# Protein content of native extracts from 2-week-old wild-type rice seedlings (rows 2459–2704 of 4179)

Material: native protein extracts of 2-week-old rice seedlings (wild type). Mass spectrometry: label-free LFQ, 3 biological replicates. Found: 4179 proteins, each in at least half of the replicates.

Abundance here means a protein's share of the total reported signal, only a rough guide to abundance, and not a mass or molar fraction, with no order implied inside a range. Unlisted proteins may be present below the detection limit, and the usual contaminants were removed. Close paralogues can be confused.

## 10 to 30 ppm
Homoarginine-6-hydroxylase 2-ODD-233 (2ODD33) [Q6K332]; 4-coumarate--CoA ligase 4 (4CL4) [Q67W82]; Calcium-transporting ATPase 10, plasma membrane-type (ACA10) [Q2QMX9]; 1-aminocyclopropane-1-carboxylate oxidase 1 (ACO1) [Q0J1C1]; Protein argonaute 4A (AGO4A) [Q9SDG8]; Probable apyrase 3 (APY3) [Q2QYE1]; Autophagy-related protein 8A (ATG8A) [Q69RC4]; Beta-glucosidase 31 (BGLU31) [B7F7K7]; Beta-glucosidase 5 (BGLU5) [Q5JK35]; BURP domain-containing protein 3 (BURP3) [Q942D4]; Calcineurin B-like protein 3 (CBL3) [Q75LU8]; Serine carboxypeptidase 3 (CBP3) [P37891]; UDP-glycosyltransferase CGT (CGT) [Q5VMI0]; Probable calcium-binding protein CML13 (CML13/CML8) [Q7F0J0]; Protein CutA 1, chloroplastic (CUTA1) [Q109R6]; Cyclase-like protein 1 (CYL1) [Q6ZIF9]; CAAX prenyl protease 1 homolog (FACE1) [Q6EPN8]; Farnesyl diphosphate synthase (FPPS1) [O04882].
ATP-dependent zinc metalloprotease FTSH 8, mitochondrial (FTSH8) [Q0DHL4]; Germin-like protein 8-3 (GER2) [Q6YZZ7]; Hydroxycinnamoyltransferase 2 (HCT2) [Q6K638]; 17.9 kDa class I heat shock protein (HSP17.9A) [Q84Q77]; Late embryogenesis abundant protein 14 (LEA14) [Q94JF2]; Expressed protein (LOC_Os03g17490) [Q8H8U3]; Os03g0284600 protein (LOC_Os03g17600) [Q10N28]; Os03g0333200 protein (LOC_Os03g21540) [Q10LW0]; Expressed protein (LOC_Os03g25440) [Q10KU0]; Expressed protein (LOC_Os03g27010) [Q6AVF2]; HIPL1 protein, putative, expressed (LOC_Os03g48540) [Q6AV51]; Glucan endo-1,3-beta-glucosidase 7, putative, expressed (LOC_Os03g51240) [Q53K23]; Cytochrome c oxidase (LOC_Os03g56190) [Q7XZW4]; Armadillo/beta-catenin-like repeat family protein, expressed (LOC_Os10g05730) [Q33B25]; Os12g0145100 protein (LOC_Os12g05050) [Q2QXS4]; 60S ribosomal protein L26-1, putative, expressed (LOC_Os12g05430) [Q2QXN5]; Os12g0601200 protein (LOC_Os12g40880) [Q2QMK2]; Expressed protein (LOC_Os12g44370) [Q2QLI3].
Linoleate 9S-lipoxygenase 2 (LOX1.1) [P29250]; NADH dehydrogenase [ubiquinone] iron-sulfur protein 3 (NAD9) [Q35322]; Nuclear transcription factor Y subunit C-6 (NFYC6) [Q9XE33]; Nitrate reductase [NADH] 1 (NIA1) [P16081]; Bifunctional nitrilase/nitrile hydratase NIT4 (NIT4) [Q6H849]; Metallo-beta-lactamase-like (OJ1124_D06.11-1) [Q6K9T9]; Eukaryotic translation initiation factor 6 (OJ1340_C08.131) [Q8GVF5]; Expressed protein (OJ1785_A05.8) [Q75ID5]; Os01g0110400 protein (Os01g0110400) [Q9ASK5]; Os01g0130400 protein (Os01g0130400) [Q0JQZ2]; Os01g0143300 protein (Os01g0143300) [Q9FU80]; Os01g0159400 protein (Os01g0159400) [Q5ZEL4]; ATP-dependent 6-phosphofructokinase (Os01g0191700) [Q5SNH5]; Os01g0232400 protein (Os01g0232400) [Q5NB64]; Os01g0254900 protein (Os01g0254900) [Q9S7H0]; Os01g0271500 protein (Os01g0271500) [Q5NBF4]; Os01g0273000 protein (Os01g0273000) [Q0JNQ2]; Putative L-cysteine desulfhydrase 1 (Os01g0290100) [Q9LGZ2].
Os01g0300600 protein (Os01g0300600) [A0A0P0V1K7]; Os01g0303800 protein (Os01g0303800) [Q657H4]; Os01g0369700 protein (Os01g0369700) [Q5ZC86]; NPL4-like protein (Os01g0377700) [Q9AS33]; ATP-dependent Clp protease proteolytic subunit (Os01g0507900) [Q0JMF9]; Os01g0524700 protein (Os01g0524700) [Q5QL78]; Os01g0550900 protein (Os01g0550900) [Q5JK80]; Os01g0571166 protein (Os01g0571166) [A0A0P0V4A6]; Esterase/lipase/thioesterase family protein-like (Os01g0579900) [Q656F2]; Os01g0585700 protein (Os01g0585700) [Q0JLN7]; 50S ribosomal protein L31 (Os01g0633000) [Q8RVB1]; Os01g0641100 protein (Os01g0641100) [B7FAI0]; Os01g0709400 protein (Os01g0709400) [Q0JJY1]; Os01g0712600 protein (Os01g0712600) [B9EZ42]; Reticulon-like protein (Os01g0736900) [Q8S2K0]; Os01g0740650 protein (Os01g0740650) [A0A0P0V7Z3]; DNA-binding protein-related-like (Os01g0754100) [Q5JML8]; Os01g0783500 protein (Os01g0783500) [Q5ZAV7].
Os01g0805800 protein (Os01g0805800) [Q5VQW7]; Probable mannose-1-phosphate guanylyltransferase 2 (Os01g0847200/Os03g0268400) [Q941T9]; Os01g0859200 protein (Os01g0859200) [Q94DD0]; Os01g0860400 protein (Os01g0860400) [Q8RZ29]; Os01g0935600 protein (Os01g0935600) [A0A0P0VCI6]; Copine I-like (Os01g0960500) [Q5JMT9]; Os01g0967900 protein (Os01g0967900) [Q8SA06]; Os02g0102700 protein (Os02g0102700) [Q6YU78]; Os02g0120100 protein (Os02g0120100) [Q6YUS6]; Ribose-phosphate pyrophosphokinase 1, chloroplastic (Os02g0127700) [Q6Z2L5]; Os02g0139600 protein (Os02g0139600) [A0A0P0VEM7]; Os02g0146400 protein (Os02g0146400) [Q0E3Z8]; Translation factor GUF1 homolog, chloroplastic (Os02g0157700) [B9F2U5]; Os02g0175400 protein (Os02g0175400) [Q6EUQ9]; Os02g0180500 protein (Os02g0180500) [Q6H819]; Os02g0205400 protein (Os02g0205400) [Q6Z6C8]; Aspartate aminotransferase (Os02g0236000) [Q6EUS6]; Os02g0290600 protein (Os02g0290600) [A0A0P0VHT5].
Os02g0319300 protein (Os02g0319300) [Q0E1P4]; Os02g0478900 protein (Os02g0478900) [A0A0P0VIZ4]; Os02g0508000 protein (Os02g0508000) [Q6K2G7]; Os02g0608900 protein (Os02g0608900) [Q6K1X5]; Os02g0711200 protein (Os02g0711200) [Q0DY73]; Os02g0717500 protein (Os02g0717500) [Q6ZGV7]; Os02g0820400 protein (Os02g0820400) [Q6K714]; Os03g0107800 protein (Os03g0107800) [A0A0N7KGF7]; Protein-ribulosamine 3-kinase, chloroplastic (Os03g0117800) [Q10SM2]; Os03g0122300 protein (Os03g0122300) [Q10SI2]; Os03g0210600 protein (Os03g0210600) [A0A0P0VUL0]; V-type proton ATPase subunit a (Os03g0251500) [Q10P12]; Os03g0263500 protein (Os03g0263500) [Q10NP6]; Os03g0289400 protein (Os03g0289400) [Q10MY4]; Os03g0340700 protein (Os03g0340700) [Q10LP1]; Carboxypeptidase (Os03g0393700) [Q10K80]; Os03g0399800 protein (Os03g0399800) [Q0DRB3]; Os03g0407000 protein (Os03g0407000) [Q0DR89].
Protein SPIRAL1-like 1 (Os03g0417800) [Q7Y1L9]; Cysteine proteinase inhibitor 8 (Os03g0429000) [Q10J94]; Os03g0439500 protein (Os03g0439500) [B7EDK8]; Elongation factor G, mitochondrial (Os03g0565500) [Q9FE64]; Expressed protein (Os03g0596900) [Q10H93]; Os03g0606200 protein (Os03g0606200) [Q0DQD8]; Os03g0659200 protein (Os03g0659200) [Q850T5]; Os03g0689900 protein (Os03g0689900) [A0A0P0W2C1]; Os03g0758900 protein (Os03g0758900) [Q9AUW4]; Os03g0774400 protein (Os03g0774400) [A0A0P0W478]; Os03g0786800 protein (Os03g0786800) [Q0DMY2]; Histidine acid phosphatase family protein, putative, expressed (Os03g0818100) [Q84TX6]; Eukaryotic translation initiation factor 3 subunit M (Os04g0103200) [Q0JFH5]; Os04g0223000 protein (Os04g0223000) [Q0JEQ3]; Probable cleavage and polyadenylation specificity factor subunit 1 (Os04g0252200) [Q7XWP1]; Os04g0379700 protein (Os04g0379700) [A0A0P0W9D2]; Os04g0391900 protein (Os04g0391900) [A0A0P0W9I9]; Os04g0455900 protein (Os04g0455900) [Q0JCQ8].
OSJNBa0083N12.8 protein (Os04g0599900) [Q7XTR7]; OSJNBa0035M09.5 protein (Os04g0606000) [Q7X7V6]; OSJNBa0089N06.13 protein (Os04g0629200) [B7FAN0]; Probable protein phosphatase 2C 45 (Os04g0659500) [Q7XR06]; Os04g0661600 protein (Os04g0661600) [A0A0P0WFX4]; Os04g0665500 protein (Os04g0665500) [A0A0P0WG50]; Os05g0155300 protein (Os05g0155300) [Q5WMY1]; Os05g0156700 protein (Os05g0156700) [A0A0P0WIG6]; Glycosyltransferase (Os05g0179950) [A0A0N7KK90]; Os05g0181901 protein (Os05g0182000) [Q5KQJ3]; Os05g0218400 protein (Os05g0218400) [A0A0N7KKC7]; putative glucan 1,3-beta-glucosidase (Os05g0244500) [Q5W708]; Os05g0346500 protein (Os05g0346500) [A0A0P0WKZ6]; Ferrochelatase-2, chloroplastic (Os05g0361200) [Q0DIV0]; Os05g0401200 protein (Os05g0401200) [A0A0P0WMB8]; Os05g0457700 protein (Os05g0457700) [Q65XG4]; Os05g0535700 protein (Os05g0535700) [Q6L5I8]; Os05g0561500 protein (Os05g0561500) [Q688Y2].
Os05g0564400 protein (Os05g0564400) [Q6AUF8]; Carboxypeptidase (Os05g0582600) [Q75HY1]; Os05g0593800 protein (Os05g0593800) [Q6L4R3]; protein-tyrosine-phosphatase (Os06g0110100) [Q8H684]; ATP-dependent Clp protease proteolytic subunit (Os06g0136800) [Q5VQ13]; Os06g0214300 protein (Os06g0214300) [Q69Y21]; Os06g0219600 protein (Os06g0219600) [Q67X81]; Os06g0247800 protein (Os06g0247800) [Q654U5]; Acylphosphatase (Os06g0264700) [Q5Z6P5]; Os06g0472400 protein (Os06g0472400) [Q69XZ5]; Os06g0597900 protein (Os06g0597900) [Q69VD1]; Os06g0623600 protein (Os06g0623600) [Q69U02]; Os06g0712400 protein (Os06g0712400) [Q5Z800]; Os06g0715600 protein (Os06g0715600) [Q5Z9P5]; Os07g0102300 protein (Os07g0102300) [Q0D977]; Os07g0148900 protein (Os07g0148900) [Q84PB5]; Extensin-like protein (Os07g0176500) [Q6ZEZ7]; Os07g0191000 protein (Os07g0191000) [Q6Z4I1].
Os07g0195100 protein (Os07g0195100) [A0A0P0X3H7]; Cytochrome b-c1 complex subunit 7 (Os07g0205000) [B9FW35]; Putative aldehyde oxidase-like protein (Os07g0281700) [Q6Z351]; Os07g0295800 protein (Os07g0295800) [A0A0P0X4T3]; Os07g0495900 protein (Os07g0495900) [Q0D6B1]; Glycosyltransferase (Os07g0503500) [A0A0N7KNH8]; Os07g0550432 protein (Os07g0550432) [A0A0N7KNM6]; 5-formyltetrahydrofolate cyclo-ligase (Os07g0578600) [A3BLI0]; Os08g0119000 protein (Os08g0119000) [Q6ZJ47]; Glucose-6-phosphate/phosphate translocator (Os08g0187800) [Q6YZC3]; Glycine/D-amino acid oxidases-like (Os08g0422000) [Q7EYS3]; Os08g0482600 protein (Os08g0482600) [Q6ZFF2]; Os08g0557500 protein (Os08g0557500) [Q6ZJ10]; Os08g0558600 protein (Os08g0558600) [Q6YZI8]; Os09g0110400 protein (Os09g0110400) [Q6YX88]; Os09g0491772 protein (Os09g0491772) [B9G4B3]; Deoxyribodipyrimidine photolyase family protein-like (Os09g0532700) [Q652J5]; Os10g0101200 protein (Os10g0101200) [Q10A76].
Os10g0190000 protein (Os10g0190000) [Q33AD8]; Dirigent, putative, expressed (Os10g0335000) [Q7G3R5]; Os10g0509200 protein (Os10g0509200) [A0A0N7KS21]; Os11g0137300 protein (Os11g0137300) [A0A0P0XZ26]; Cytochrome b-c1 complex subunit 6 (Os11g0162200) [Q0IUE3]; Transmembrane 9 superfamily member (Os11g0181100) [Q2R9Q8]; Os11g0245200 protein (Os11g0245200) [A0A0P0Y0Y5]; ATP-dependent (S)-NAD(P)H-hydrate dehydratase (Os11g0276300) [Q53Q78]; Os11g0482100 protein (Os11g0482100) [Q0ISQ1]; ADP-ribosylation factor-like protein 5, putative, expressed (Os11g0586900) [Q2R1Y6]; Expressed protein (Os11g0660300) [Q2R037]; NB-ARC domain containing protein, expressed (Os11gRGA3) [Q53P15]; Os12g0135500 protein (Os12g0135500) [A0A0P0Y6L9]; Clathrin coat assembly protein AP17, putative, expressed (Os12g0207300) [Q2QW51]; NADP-dependent oxidoreductase P1, putative, expressed (Os12g0227400) [Q2QVJ5]; Expressed protein (Os12g0405200) [Q2QT64]; Protein SPIRAL1-like 3 (Os12g0502000) [Q2QQ99]; Eukaryotic translation initiation factor 5A (Os12g0507200) [Q2QQ48].
CTP synthase (Os12g0556600) [Q2QNR7]; Homocysteine S-methyltransferase 3 (Os12g0607000) [Q2QME6]; Os12g0630100 protein (Os12g0630100) [Q2QLS8]; Expressed protein (OSJNBa0022C08.20) [Q6AVI7]; Expressed protein (OSJNBa0027J18.5) [Q6AVS5]; Expressed protein (OSJNBa0031O09.02) [Q8LLP6]; Os02g0173100 protein (OSJNBa0073A21.8-1) [Q6H516]; Glucan endo-1,3-beta-glucosidase 5, putative, expressed (OSJNBa0075A22.22) [Q7Y090]; Os01g0133500 protein (OSJNBa0083M16.21-2) [Q5ZCN0]; Os08g0122000 protein (OSJNBa0091F23.19) [Q6YX33]; Late embryogenesis abundant protein, expressed (OSJNBa0091P11.33) [Q8S7U3]; Os03g0170300 protein (OSJNBa0091P11.6) [Q8S7W6]; Os03g0692700 protein (OSJNBb0021O11.27) [Q851I5]; Os02g0190600 protein (OSJNBb0031B09.22) [Q6YUU2]; 25.3 kDa vesicle transport protein, putative, expressed (OSJNBb0060J21.31) [Q852J3]; Dolichyl-diphosphooligosaccharide--protein glycosyltransferase subunit 1A (OST1A) [Q0DJC5]; Os07g0630800 protein (P0011H09.138) [Q8H4E0]; Os01g0168300 protein (P0028E10.18) [Q9AS74].
Os07g0290200 protein (P0438G07.127) [Q8GSD8]; Os08g0407200 protein (P0453D01.16-1) [Q6Z9X3]; Ubiquitin carboxyl-terminal hydrolase (P0474F11.34-1) [Q6K6Z5]; Os07g0645300 protein (P0503D09.101) [Q7EYL4]; Os03g0402000 protein (P0524G08.123) [Q8GRK9]; Os06g0137600 protein (P0548D03.37-1) [Q5VPH3]; Os02g0122500 protein (P0575F10.3) [Q6Z728]; Os08g0564100 protein (P0705A05.111) [Q84ZB2]; Peptide deformylase 1A, chloroplastic (PDF1A) [B6RGY0]; Protein disulfide isomerase-like 1-5 (PDIL1-5) [Q5WA72]; DEAD-box ATP-dependent RNA helicase 37 (PL10A) [Q75HJ0]; Serine/threonine-protein phosphatase PP2A-3 catalytic subunit (PP2A3) [Q0E2S4]; Dihydroorotate dehydrogenase (quinone), mitochondrial (PYRD) [Q7XKC8]; Cysteine and histidine-rich domain-containing protein RAR1 (RAR1) [Q6EPW7]; Serine/threonine-protein kinase SAPK1 (SAPK1) [Q75LR7]; Serine/threonine-protein kinase SAPK5 (SAPK5) [Q7XKA8]; Succinate dehydrogenase subunit 6, mitochondrial (SDH6) [Q6ZCC4]; Succinate dehydrogenase subunit 7, mitochondrial (SDH7) [Q6H611].
Probable sucrose-phosphatase 1 (SPP1) [Q94E75]; Small ubiquitin-related modifier 1 (SUMO1) [P55857]; Syntaxin-132 (SYP132) [Q7XIE2]; Sec-independent protein translocase protein TATA, chloroplastic (TATA) [Q75GK3]; Transcription initiation factor IIB (TFIIB) [Q8W0W3]; Thiamine thiazole synthase, chloroplastic (THI1) [Q7XXS4]; Trafficking protein particle complex II-specific subunit 120 homolog (TRS120) [Q0JBY9]; Trafficking protein particle complex II-specific subunit 130 homolog (TRS130) [Q2QNU0]; UMP-CMP kinase 3 (URA6) [Q7XI40]; Mitochondrial outer membrane protein porin 3 (VDAC3) [Q7F4F8]; Vacuolar protein sorting-associated protein 9A (VPS9A) [Q10NQ3]; Photosystem I assembly protein Ycf3 (ycf3) [P12203].